Title: CD164 sialomucin-like 2 protein (Cd164l2) in Mus musculus [Q9D6W7]

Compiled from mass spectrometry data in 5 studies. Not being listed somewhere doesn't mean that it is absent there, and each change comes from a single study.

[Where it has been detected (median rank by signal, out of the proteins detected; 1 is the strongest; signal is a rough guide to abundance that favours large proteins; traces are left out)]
• MII oocytes [#1200 of 5200 (2 studies, 1100 to 1300)]
• full-grown oocytes [#1200 of 4200 (1 study)]
• mini-oocytes [#3900 of 6000 (1 study)]

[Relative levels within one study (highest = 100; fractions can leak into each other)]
• MII oocytes 100, late 2-cell embryo 68, late 1-cell embryo 63, 4-cell embryo 48, down to blastocyst 8

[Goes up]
• postnatal day 5 vs day 2 — oocytes isolated from mouse ovaries — 4.2× (n=6)
• postnatal day 15 vs day 10 — oocytes isolated from mouse ovaries — 2.5× (n=6)

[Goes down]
• 4F mini-oocytes (day 21) vs in vivo fully grown oocytes — oocyte-like cells (mini-oocytes) induced in culture from mouse embryonic stem cells vs fully grown oocytes collected from ovaries of mice — 8.9× (n=3)
• 8F mini-oocytes (day 21) vs in vivo fully grown oocytes — oocyte-like cells (mini-oocytes) induced in culture from mouse embryonic stem cells vs fully grown oocytes collected from ovaries of mice — 5.9× (n=3)

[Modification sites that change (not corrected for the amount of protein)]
• S113 O-GalNAc glycosylation (Q9D6W7): Galnt3 knockout vs wild type — submandibular gland of six-month-old male mice — 1.5× lower (n=2)